## lgmn-1, legumain in Caenorhabditis elegans

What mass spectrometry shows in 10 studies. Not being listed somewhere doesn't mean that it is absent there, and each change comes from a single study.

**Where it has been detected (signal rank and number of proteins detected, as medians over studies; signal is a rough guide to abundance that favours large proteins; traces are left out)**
- adult worm | #350 of 1900 (1 study)
- whole organism | #1300 of 4300 (4 studies, 1100 to 1800)
- whole body | #2200 of 3500 (2 studies, 1000 to 3300)
- whole animal | #3200 of 5200 (2 studies, 2900 to 3400)

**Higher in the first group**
- adult day 10 vs adult day 1 — single whole adult Caenorhabditis elegans worms — 17-fold (n=10)
- adult day 5 vs adult day 1 — single whole adult Caenorhabditis elegans worms — 8.6-fold (n=11)
- adult day 10 vs adult day 5 — single whole adult Caenorhabditis elegans worms — 1.9-fold (n=10)
- day 6 vs day 0, wild type — insoluble protein aggregates from Caenorhabditis elegans — 4.9-fold (n=3)
- metformin (100 mM) vs untreated, in wild-type worms — whole wild-type Caenorhabditis elegans worms grown on E. coli — 1.6-fold (n=3)

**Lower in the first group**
- mobility class C vs mobility class A — single whole aged Caenorhabditis elegans worms — 2.5-fold (n=10)
- mobility class C vs mobility class B — single whole aged Caenorhabditis elegans worms — 2.4-fold (n=10)